## Slc25a4 ADP/ATP translocase 1, Mus musculus (entries 1 to 286 of 573)

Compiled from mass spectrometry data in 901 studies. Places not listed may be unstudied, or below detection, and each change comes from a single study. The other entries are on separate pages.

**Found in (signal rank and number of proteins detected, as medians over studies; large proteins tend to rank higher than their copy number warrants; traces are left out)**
- hippocampal neurons — rank 7 of 8000 (1 study)
- GT1-7 cells — rank 6 of 3700 (1 study)
- heart infarct border zone — rank 8 of 2900 (1 study)
- circle of Willis — rank 10 of 4000 (1 study)
- right atrium — rank 12 of 5500 (2 studies, 8 to 17)
- cultured hippocampal neurons — rank 12 of 4400 (1 study)
- right ventricle — rank 12 of 4800 (4 studies, 10 to 14)
- hippocampal graft (Homo sapiens with Mus musculus) — rank 16 of 7600 (1 study)
- left atrium — rank 14 of 5300 (2 studies, 8 to 19)
- cardiac outflow tract — rank 16 of 6200 (1 study)
- heart — rank 12 of 3300 (40 studies, middle half 6 to 22)
- primary neurons — rank 16 of 5000 (2 studies, 15 to 16)
- left ventricle — rank 16 of 4600 (7 studies, 11 to 68)
- intestinal smooth muscle — rank 8 of 960 (1 study)
- brainstem — rank 18 of 5000 (2 studies, 17 to 20)
- embryonic heart ventricle — rank 6 of 500 (1 study)
- heart left ventricle — rank 14 of 2500 (8 studies, middle half 8 to 18)
- forebrain excitatory neurons — rank 21 of 4700 (1 study)
- medial prefrontal cortex — rank 16 of 2400 (1 study)
- cardiomyocytes — rank 13 of 1600 (4 studies, 3 to 34)
- skeletal muscle fibers — rank 13 of 1500 (3 studies, 8 to 19)
- aortic root — rank 17 of 2400 (1 study)
- diaphragm — rank 29 of 6100 (1 study)
- calvarial osteoblasts — rank 26 of 4800 (1 study)
- hippocampal CA pyramidal cell layer — rank 25 of 3800 (1 study)
- muscle-tendon junction — rank 25 of 3400 (1 study)
- dorsal root ganglion — rank 39 of 7600 (2 studies, 25 to 53)
- neural retina — rank 36 of 6200 (2 studies, 28 to 44)
- cerebral cortex — rank 30 of 4400 (16 studies, middle half 21 to 58)
- cerebral microvessels — rank 22 of 2300 (1 study)
- hippocampal slice culture — rank 20 of 1800 (1 study)
- skeletal muscle — rank 27 of 3200 (17 studies, middle half 19 to 34)
- triceps brachii muscle — rank 22 of 2000 (1 study)
- mixed forebrain culture — rank 29 of 3300 (1 study)
- Neuro-2a cells — rank 30 of 3500 (3 studies, 16 to 75)
- Pfa1 cells — rank 33 of 4100 (1 study)
- brain — rank 34 of 4400 (42 studies, middle half 18 to 66)
- cortico-hippocampal neurons — rank 33 of 3800 (1 study)
- dentate gyrus — rank 37 of 4700 (1 study)
- brain endothelial cells — rank 30 of 3100 (7 studies, 16 to 210)
- medial forebrain bundle — rank 21 of 1500 (1 study)
- hippocampus — rank 35 of 4100 (48 studies, middle half 26 to 79)
- striatum — rank 38 of 4700 (11 studies, middle half 26 to 61)
- cerebellum — rank 33 of 3500 (12 studies, middle half 24 to 61)
- dentate gyrus granule cell layer — rank 35 of 3700 (1 study)
- quadriceps muscle — rank 32 of 3100 (3 studies, 27 to 49)
- spinal cord macrophages — rank 53 of 8400 (1 study)
- corpus callosum — rank 42 of 5100 (2 studies, 24 to 59)
- retina — rank 33 of 3000 (16 studies, middle half 24 to 49)
- cortical neurons — rank 42 of 4800 (8 studies, middle half 26 to 160)
- ventral mesencephalon — rank 24 of 1500 (1 study)
- prefrontal cortex — rank 47 of 5600 (4 studies, 29 to 160)
- MIN6 cells — rank 48 of 5600 (2 studies, 7 to 89)
- spinal cord — rank 37 of 3300 (6 studies, 21 to 290)
- soleus muscle — rank 33 of 2500 (8 studies, middle half 23 to 63)
- muscle — rank 41 of 3500 (3 studies, 24 to 70)
- suprachiasmatic nucleus — rank 27 of 1500 (1 study)
- trachea — rank 25 of 1300 (1 study)
- caudate putamen — rank 27 of 1500 (1 study)
- tibialis anterior muscle — rank 31 of 1900 (4 studies, 9 to 59)
- hypothalamus — rank 44 of 3600 (8 studies, middle half 22 to 59)
- astrocytes — rank 62 of 6800 (2 studies, 35 to 90)
- gastrocnemius muscle — rank 33 of 1800 (7 studies, 7 to 81)
- MPC3 cells — rank 39 of 2500 (1 study)
- cortical cultures (Mus musculus with Human alphaherpesvirus 1) — rank 51 of 4100 (1 study)
- cortical cultures — rank 54 of 4200 (1 study)
- glomeruli — rank 82 of 9700 (1 study)
- ventral tegmental area — rank 48 of 3200 (1 study)
- rectus femoris muscle — rank 44 of 2700 (1 study)
- hematopoietic progenitor cells — rank 70 of 6600 (1 study)
- superior mesenteric artery — rank 43 of 2400 (1 study)
- gastruloids — rank 64 of 5000 (1 study)
- NCU10K cells — rank 55 of 3600 (1 study)
- Pfa1 embryonic fibroblasts — rank 41 of 1900 (1 study)
- mesangial cells — rank 56 of 3500 (1 study)
- reprogrammed hepatocytes — rank 60 of 3800 (1 study)
- glomerular endothelial cells — rank 63 of 4000 (1 study)
- gastric epithelial cells — rank 68 of 4400 (1 study)
- motor cortex — rank 48 of 2100 (1 study)
- anterior presomitic mesoderm — rank 92 of 7500 (1 study)
- somites — rank 93 of 7500 (1 study)
- C2C12 myotubes — rank 66 of 3800 (3 studies, 8 to 67)
- pancreatic islets — rank 72 of 4100 (6 studies, 13 to 420)
- nucleus accumbens — rank 48 of 1700 (4 studies, 40 to 130)
- stomach — rank 100 of 7700 (3 studies, 38 to 160)
- tenocytes — rank 94 of 6200 (1 study)
- large intestine — rank 100 of 7300 (1 study)
- forepaw — rank 71 of 3500 (1 study)
- tail tendon — rank 62 of 2300 (1 study)
- heart endothelial cells — rank 37 of 820 (1 study)
- cornea — rank 42 of 1000 (2 studies, 31 to 52)
- brown adipose tissue — rank 74 of 3000 (10 studies, middle half 53 to 100)
- thalamus — rank 98 of 5200 (2 studies, 25 to 170)
- fetal liver HSPCs — rank 84 of 3800 (1 study)
- bone marrow — rank 92 of 4400 (4 studies, 52 to 330)
- cortex — rank 69 of 2500 (5 studies, 23 to 370)
- ovary — rank 120 of 6900 (2 studies, 60 to 170)
- posterior presomitic mesoderm — rank 120 of 7400 (1 study)
- extensor digitorum longus muscle — rank 57 of 1600 (1 study)
- ear dermis — rank 64 of 2000 (1 study)
- fibroblasts — rank 120 of 6400 (2 studies, 120 to 130)
- intestinal villus — rank 50 of 1000 (1 study)
- back skin — rank 95 of 3600 (1 study)
- thymus — rank 140 of 7800 (3 studies, 25 to 530)
- NSC-34 cells — rank 130 of 6300 (1 study)
- periodontal ligament — rank 36 of 500 (1 study)
- podocytes — rank 120 of 5500 (2 studies, 83 to 160)
- alveolar type 2 cells — rank 100 of 3700 (1 study)
- C2C12 cells — rank 130 of 6100 (2 studies, 130 to 140)
- Purkinje cells — rank 88 of 2600 (1 study)
- prostate — rank 96 of 3100 (2 studies, 94 to 98)
- lymph node fibroblastic reticular cells — rank 91 of 2800 (1 study)
- pancreatic epithelial cells — rank 130 of 5400 (1 study)
- microglia — rank 130 of 5600 (10 studies, middle half 75 to 170)
- adipose tissue — rank 140 of 6500 (1 study)
- primary myoblasts — rank 130 of 5000 (2 studies, 39 to 220)
- gonadal adipose tissue — rank 140 of 6400 (1 study)
- Y1 cells — rank 110 of 3400 (1 study)
- cornea (Mus musculus with Homo sapiens) — rank 53 of 830 (1 study)
- inhibitory forebrain neurons — rank 120 of 3800 (1 study)
- skin fibroblasts — rank 140 of 5400 (1 study)
- back skin dermis — rank 83 of 1900 (1 study)
- lung tumor-derived cells — rank 85 of 1800 (1 study)
- cone photoreceptors — rank 67 of 1100 (1 study)
- neural progenitor cells — rank 130 of 4000 (2 studies, 76 to 180)
- embryonic fibroblasts — rank 140 of 4500 (24 studies, middle half 74 to 280)
- kidney glomerulus — rank 200 of 8800 (1 study)
- subcutaneous white adipose tissue — rank 160 of 5900 (2 studies, 150 to 180)
- hepatocytes — rank 180 of 7100 (2 studies, 100 to 260)
- carotid artery — rank 37 of 300 (1 study)
- neocortex — rank 150 of 5100 (1 study)
- aorta — rank 110 of 2800 (6 studies, 52 to 370)
- lung neutrophils — rank 140 of 3800 (1 study)
- cortical projection neurons — rank 83 of 1400 (1 study)
- KP-1 cells — rank 130 of 3600 (1 study)
- pancreatic cancer cells — rank 190 of 7100 (1 study)
- iKras PDAC cells — rank 160 of 5100 (1 study)
- kidney — rank 160 of 4800 (28 studies, middle half 75 to 260)
- thoracic aorta — rank 150 of 4400 (2 studies, 41 to 260)
- muscle satellite cells — rank 120 of 2700 (1 study)
- nucleus pulposus — rank 150 of 4300 (1 study)
- small mesenteric artery — rank 79 of 1100 (1 study)
- lung — rank 180 of 5400 (20 studies, middle half 110 to 270)
- forebrain — rank 170 of 4700 (2 studies, 85 to 250)
- LM3 cells — rank 190 of 5800 (1 study)
- skeletal muscle endothelial cells — rank 72 of 810 (1 study)
- cortical astrocytes — rank 200 of 6500 (1 study)
- intestinal crypt (Paneth cell-enriched) — rank 83 of 1000 (1 study)
- testis — rank 200 of 5500 (8 studies, middle half 150 to 430)
- gonadal white adipocytes — rank 240 of 7600 (1 study)
- granulosa cells — rank 160 of 3200 (1 study)
- KPK cells — rank 170 of 3700 (1 study)
- 3T3-L1 adipocytes — rank 160 of 3000 (1 study)
- subcutaneous adipose tissue — rank 230 of 6200 (2 studies, 220 to 250)
- bEnd.3 cells — rank 220 of 5300 (2 studies, 65 to 380)
- neuroblastoma tumor — rank 280 of 8200 (2 studies, 110 to 450)
- flexor digitorum brevis muscle — rank 130 of 1700 (1 study)
- cortical neurons (Mus musculus with West Nile virus) — rank 220 of 4800 (1 study)
- spleen — rank 250 of 6000 (10 studies, middle half 120 to 400)
- colon (Mus musculus with Citrobacter rodentium) — rank 220 of 4700 (1 study)
- pluripotent stem cells — rank 270 of 7000 (1 study)
- tendon — rank 180 of 3000 (2 studies, 42 to 310)
- IMG microglial cells — rank 300 of 7700 (2 studies, 290 to 300)
- cortical GFP-negative cells — rank 210 of 3900 (2 studies, 190 to 240)
- humerus — rank 53 of 240 (1 study)
- E0771 cells — rank 260 of 6000 (1 study)
- kidney tubules — rank 270 of 6100 (2 studies, 250 to 280)
- CLU177 cells — rank 230 of 4100 (1 study)
- cancer-associated fibroblasts — rank 270 of 5500 (1 study)
- glomerulus — rank 230 of 4100 (4 studies, 26 to 1200)
- lung adenocarcinoma cells — rank 270 of 5500 (1 study)
- cortical thymic epithelial cells — rank 200 of 2900 (1 study)
- olfactory bulb — rank 220 of 3600 (3 studies, 81 to 490)
- pelvis — rank 290 of 6100 (1 study)
- neural stem cells — rank 230 of 3600 (4 studies, 180 to 540)
- AML12 cells — rank 250 of 3900 (2 studies, 210 to 300)
- spinal cord stem cell cultures — rank 290 of 4900 (1 study)
- pancreatic cancer organoids — rank 300 of 5100 (1 study)
- head — rank 320 of 5800 (1 study)
- marginal zone B cells — rank 290 of 4900 (1 study)
- splenic marginal zone B cells — rank 290 of 4900 (1 study)
- bone marrow neutrophils — rank 250 of 3400 (3 studies, 120 to 1300)
- jejunum — rank 290 of 4500 (4 studies, 87 to 600)
- sciatic nerve — rank 270 of 3900 (4 studies, 140 to 1700)
- splenic red pulp macrophages — rank 360 of 6400 (1 study)
- intestinal dendritic cells — rank 110 of 580 (1 study)
- epididymal white adipose tissue — rank 310 of 4600 (4 studies, 200 to 1200)
- forearm bone — rank 370 of 6400 (1 study)
- pulmonary artery smooth muscle cells — rank 220 of 2200 (1 study)
- γδT17 cells — rank 370 of 6100 (1 study)
- macrophages — rank 360 of 5500 (2 studies, 190 to 520)
- calvaria — rank 330 of 4600 (1 study)
- embryonic cerebral cortex — rank 380 of 6200 (2 studies, 43 to 720)
- Hoxb8-derived macrophages — rank 350 of 5100 (2 studies, 270 to 430)
- small intestine — rank 380 of 6000 (2 studies, 310 to 450)
- NIH-3T3 cells — rank 340 of 4900 (7 studies, 180 to 1300)
- EpH4 cells — rank 210 of 1800 (1 study)
- MutuDC cells — rank 410 of 6400 (1 study)
- B16 cells — rank 390 of 5600 (1 study)
- mIMCD-3 cells — rank 370 of 5100 (2 studies, 260 to 480)
- lung tumor — rank 390 of 5500 (1 study)
- reticulocytes — rank 240 of 2000 (1 study)
- germinal vesicle oocytes — rank 330 of 3800 (2 studies, 180 to 470)
- activated B cells — rank 470 of 7800 (2 studies, 140 to 800)
- rod photoreceptors — rank 180 of 1100 (1 study)
- hematopoietic stem cells — rank 380 of 4900 (2 studies, 46 to 710)
- lung endothelial cells — rank 170 of 900 (1 study)
- skin — rank 300 of 2600 (4 studies, 120 to 660)
- BV-2 cells — rank 450 of 6000 (5 studies, 57 to 1100)
- small cell lung cancer cells — rank 450 of 5700 (1 study)
- MII oocytes — rank 360 of 3800 (4 studies, 120 to 800)
- CGR8 cells — rank 470 of 6000 (1 study)
- embryo — rank 450 of 5400 (2 studies, 360 to 530)
- pericytes — rank 440 of 5000 (1 study)
- ileum — rank 250 of 1600 (3 studies, 150 to 1100)
- cultured microglia — rank 520 of 7000 (1 study)
- MC3T3 cells — rank 140 of 480 (1 study)
- RIL-175 cells — rank 270 of 1900 (1 study)
- lineage-negative bone marrow cells — rank 400 of 4000 (1 study)
- visceral adipose tissue — rank 500 of 6300 (2 studies, 260 to 740)
- embryonic stem cells — rank 450 of 4900 (25 studies, middle half 260 to 630)
- frontal cortex — rank 420 of 4200 (3 studies, 88 to 590)
- midbrain — rank 460 of 5100 (1 study)
- natural killer cells — rank 440 of 4600 (2 studies, 280 to 600)
- colon — rank 390 of 3400 (11 studies, middle half 320 to 410)
- CT26 cells — rank 300 of 2100 (1 study)
- intestinal organoids — rank 480 of 5300 (2 studies, 120 to 850)
- cytotoxic T cells — rank 540 of 6600 (5 studies, 450 to 1000)
- T-cell blasts — rank 430 of 4100 (1 study)
- LLC cells — rank 500 of 5500 (1 study)
- lung fibroblasts — rank 570 of 7100 (1 study)
- spermatogonia — rank 530 of 5900 (2 studies, 380 to 680)
- spleen B cells — rank 540 of 5900 (2 studies, 370 to 710)
- cardiac endothelial cells — rank 330 of 2100 (1 study)
- Th2 cells — rank 600 of 7200 (2 studies, 210 to 990)
- 4-cell embryo — rank 320 of 2000 (3 studies, 300 to 770)
- bone marrow-derived dendritic cells (Mus musculus with Murine coronavirus) — rank 360 of 2600 (1 study)
- aortic arch — rank 300 of 1700 (3 studies, 42 to 330)
- ileum (Mus musculus with Schistosoma mansoni) — rank 240 of 1100 (1 study)
- kidney (Mus musculus with Mouse kidney parvovirus) — rank 340 of 2100 (1 study)
- RAW264.7 cells — rank 390 of 2800 (5 studies, 68 to 1800)
- embryo head — rank 650 of 7400 (1 study)
- T cells — rank 550 of 5100 (4 studies, 260 to 680)
- 2-cell embryo — rank 330 of 1800 (2 studies, 320 to 340)
- B16-F10 cells — rank 660 of 7400 (1 study)
- CD4+ T cells — rank 620 of 6100 (9 studies, middle half 370 to 1500)
- lymph node T cells — rank 660 of 7000 (1 study)
- full-grown oocytes — rank 450 of 3200 (2 studies, 230 to 670)
- CD8+ T cells — rank 620 of 6100 (14 studies, middle half 500 to 850)
- bone marrow-derived dendritic cells — rank 450 of 2900 (2 studies, 360 to 530)
- femur — rank 660 of 6200 (1 study)
- mini-oocytes — rank 660 of 6000 (1 study)
- alveolar macrophages — rank 540 of 4000 (1 study)
- retinal progenitor cells — rank 590 of 4700 (1 study)
- oocytes — rank 390 of 2000 (7 studies, 160 to 1300)
- liver-recruited macrophages — rank 600 of 4600 (1 study)
- kidney cortex — rank 360 of 1700 (1 study)
- late 2-cell embryo — rank 660 of 5200 (2 studies, 500 to 810)
- 1-cell embryo — rank 410 of 2000 (2 studies, 360 to 460)
- osteoclasts — rank 540 of 3400 (1 study)
- blastocyst — rank 600 of 4200 (5 studies, 71 to 1900)
- peritoneal mast cells — rank 650 of 4700 (1 study)
- peritoneal macrophages — rank 790 of 6800 (1 study)
- bone marrow-derived macrophages (Mus musculus with Mycobacterium avium) — rank 460 of 2100 (1 study)
- naive CD8+ T cells — rank 680 of 4700 (2 studies, 620 to 740)
- submandibular gland — rank 610 of 3900 (1 study)
- sperm — rank 640 of 4200 (3 studies, 210 to 1300)
- intestinal epithelial cells — rank 850 of 7300 (1 study)
- cecum — rank 650 of 4200 (1 study)
- blood progenitor cells — rank 940 of 8300 (1 study)
- Ba/F3 cells — rank 720 of 4900 (3 studies, 550 to 760)
- peritoneal exudate cells — rank 720 of 4700 (1 study)
- spinal cord neural stem cells — rank 770 of 5400 (1 study)
- late 1-cell embryo — rank 760 of 5200 (2 studies, 570 to 960)
- lens fiber cells — rank 510 of 2300 (1 study)
- ML-1 cells — rank 900 of 7000 (1 study)
- pancreas — rank 910 of 7000 (3 studies, 84 to 1300)
- N9 microglia — rank 870 of 6300 (1 study)
- activated T cells — rank 520 of 2300 (1 study)
- liver endothelial cells — rank 730 of 4100 (1 study)
- dorsal root ganglion macrophages — rank 500 of 1900 (1 study)
- pancreatic ductal adenocarcinoma xenograft (Homo sapiens with Mus musculus) — rank 620 of 2800 (1 study)
- 8-cell embryo — rank 510 of 1900 (4 studies, 280 to 690)
- TtT/GF cells — rank 520 of 2000 (1 study)
- Th17 cells — rank 800 of 4600 (2 studies, 370 to 1200)
- bone marrow-derived macrophages — rank 750 of 3500 (12 studies, middle half 430 to 890)